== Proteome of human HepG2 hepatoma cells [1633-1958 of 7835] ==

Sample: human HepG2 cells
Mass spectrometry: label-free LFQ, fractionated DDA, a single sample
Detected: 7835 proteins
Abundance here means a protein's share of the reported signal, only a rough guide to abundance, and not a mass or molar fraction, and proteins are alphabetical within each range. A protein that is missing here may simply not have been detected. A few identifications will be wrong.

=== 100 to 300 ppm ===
ABCB1
ADI1
AGK
AKR7A2
AP2A2
AP2M1
ARMT1
ARPC4
ASCC3
ATP13A1
BZW2
CBX1
CDS2
CDV3
CES2
CHERP
COPZ1
CUL2
CYB5R1
CYRIB
DDX24
DFFA
DIABLO
DNAJA3
EMC1
FN3K
GAPVD1
GAR1
GLRX
GLUL
GNL1
HACD3
ITGA1
LRP1
MAP1B
MMS19
MRPL15
MRPS18B
MRPS2
MTOR
NAA50
NLN
NOC3L
NT5E
NUDCD1
OK/KNS-cl.6
PARN
PDCD5
PFDN2
PIPOX
POLDIP2
POLR1C
PPAT
PUS1
PYCR2
QSOX2
RAB3GAP1
RECQL
RPS29
SACM1L
SLC25A4
TEX10
TSR1
UCHL5
USP39
UTP4
VBP1
VPS4B
VTA1
XYLB
YES1
YTHDF3
ZC3H18
ZNF638

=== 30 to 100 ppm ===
A1CF
AASDHPPT
AATF
ACAA1
ACBD3
ACSL1
ACSS2
ACTL6A
ADD3
ADH6
AIFM2
AKAP8L
AQR
ARHGAP17
ARPC5L
ASRGL1
ATAD1
ATG9A
ATL2
BCAT1
BRD4
CAPNS1
CARM1
CASP3
CBX5
CCDC6
CD2AP
CDK5RAP3
CDK6
CHLSN
CIAPIN1
CLPP
CLTB
CNN2
COASY
COPS3
COPS5
COTL1
CPSF1
CPSF2
CPT1A
CPT2
CRIP2
CRK
CSTF1
CUL3
CZIB
DARS2
DAZAP1/MEF2D fusion
DDB2
DDX39A
DENR
DNTTIP2
DYNLRB1
EARS2
EIF3M
ENSA
ERAP1
ESF1
FAH
FAM120A
FAM3C
FAM50A
FBXO22
FERMT2
FMO5
FTCD
GDI1
GMPPA
GNB1
GNPNAT1
GNS
GOLGA2
GOPC
GPD1
GPHN
GPS1
GRWD1
GTF2F1
GTF3C5
H2AX/H2AC1
HAT1
HCCS
HDGFL2
HEBP2
HEXIM1
HPD
IDI1
IGFBP1
IPO9
ITGAV
KDM1A
KLC4
KPNA1
KPNA3
KRT10
KRT9
LAD1
LAS1L
LCLAT1
LSM2
M6PR
MAN2A1
MAOB
MAP2K2
MAPK3
MAPRE2
MCTS1
ME2
MGST2
MIA2
MIX23
MPI
MRPL17
MRPL24
MRPL4
MRPL44
MRPL47
MRPL50
MRPS25
MRPS31
MRPS34
MRPS35
MRPS6
MTA2
MTX1
MTX2
MVD
MVK
MYO1D
NCAPD2
NDUFA2
NDUFA6
NDUFA7
NDUFB9
NDUFS5
NDUFS8
NEDD8-MDP1
NELFB
NFS1
NGDN
NHP2
NIBAN2
NIP7
NIT2
NOL10
NT5C2
NUP188
NUP43
NUP85
NUP88
OCIAD1
OSBP
PCCA
PCYT1A
PDAP1
PDCD10
PDCD4
PDE12
PDF
PLAA
PLCG1
PM20D2
POLRMT
PPIL4
PPME1
PPP1R12A
PPP1R8
PPP2R5D
PPT1
PRCP
PRPF3
PRPF31
PRPS1
PRXL2A
PSMB6
PSMD14
PSMF1
PTGES2
PTPRK
PTRHD1
PUM1
PWP2
PYM1
RAB35
RAB3GAP2
RABGGTA
RAD21
RBL1
RBM10
RDH11
RER1
RFC2
RFC5
RHOT2
RNMT
RPA2
RPL37A
RRP7A
RTTN
S100A13
SCARB1
SCD
SEPHS1
SF3B6
SFXN3
SIN3A
SLC1A4
SLC2A3/SLC2A14
SLC4A1AP
SLK
SLTM
SMU1
SMYD5
SNAP23
SNW1
SNX12
SPRY4
SRPK1
SRSF11
STARD10
STXBP3
SUPV3L1
SWAP70
SYNE3
TACO1
TERF2IP
TFB1M
THOC1
TIMM8A
TMCO1
TMED4
TNKS1BP1
TNPO3
TOMM5
TP53BP1
TPM1
TRIP12
TUBG1
TWF1
UBAP2L
UBQLN4
UQCC2
UQCR10
USP34
UTP18
UTP6
WBP11
WDR5
WDR75
WFS1
WRNIP1